Bordetella pertussis BP0177 Lipoprotein

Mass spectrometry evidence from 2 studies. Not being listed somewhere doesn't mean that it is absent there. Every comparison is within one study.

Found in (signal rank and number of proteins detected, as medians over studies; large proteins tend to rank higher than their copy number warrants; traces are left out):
- cultured cells [rank 510 of 2300 (1 study)]

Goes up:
- iron-depleted vs iron-replete medium, wild type [Bordetella pertussis Tohama I cultured in Steiner-Scholte medium]: quantified only in WT iron-depleted (n=4)
- iron-depleted vs iron-replete medium, hfq mutant [Bordetella pertussis Tohama I cultured in Steiner-Scholte medium]: quantified only in hfq mutant iron-depleted (n=4)
- 50 mM MgSO4 modulating conditions vs non-modulating conditions, in wild type [Bordetella pertussis Tohama I cells grown in Stainer-Scholte medium]: 1.8× (n=5)

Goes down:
- hfq deletion vs wild type, both in iron-depleted medium [Bordetella pertussis Tohama I cultured in Steiner-Scholte medium]: 1.6× (n=4)